Title: At1g64650 (Molybdate-anion transporter), Arabidopsis thaliana

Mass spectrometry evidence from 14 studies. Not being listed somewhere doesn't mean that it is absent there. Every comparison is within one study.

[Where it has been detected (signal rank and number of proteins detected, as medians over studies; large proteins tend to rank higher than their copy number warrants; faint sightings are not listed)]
* root	#1700 of 6600 (3 studies, 1400 to 5100)
* seed	#2700 of 7800 (1 study)
* leaf epidermis	#2400 of 3700 (1 study)
* leaf	#2700 of 4300 (1 study)
* whole plant	#3200 of 4600 (3 studies, 2700 to 3500)

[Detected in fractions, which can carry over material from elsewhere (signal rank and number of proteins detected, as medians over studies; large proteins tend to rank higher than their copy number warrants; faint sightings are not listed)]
* inflorescence, nuclei-enriched extract	#560 of 3200 (1 study)

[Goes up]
* imbibed (48 h) vs freshly harvested seeds, polysomal fraction — seeds of Arabidopsis thaliana accession Col-0 — 5.8× (n=3)

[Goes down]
* imbibed (48 h) vs after-ripened seeds, monosomal fraction — seeds of Arabidopsis thaliana accession Cvi-0 — 4.1× (n=3)
* Cvi-0 vs Col-0, imbibed seeds, monosomal fraction — seeds of Arabidopsis thaliana accession Cvi-0 vs seeds of Arabidopsis thaliana accession Col-0 — 6.8× (n=3)
* Cvi-0 vs Col-0, imbibed seeds, polysomal fraction — seeds of Arabidopsis thaliana accession Cvi-0 vs seeds of Arabidopsis thaliana accession Col-0 — 5.6× (n=3)
* 48 h white light vs 0 h (etiolated) — whole seedlings of Arabidopsis thaliana Col-0 grown 3 days in the dark — 1.7× (n=3)
* heterozygous uS10c deletion vs wild type — 3-day-old Arabidopsis thaliana seedlings — 2.7× (n=3)

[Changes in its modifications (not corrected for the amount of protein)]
* K400 ubiquitination (K-ε-GG) (AT1G64650): dexamethasone (10 µM, 6 h, VND7 induction) vs mock, in VND7-VP16-GR line — 10-day-old Arabidopsis thaliana seedlings — 2.9× higher (n=4)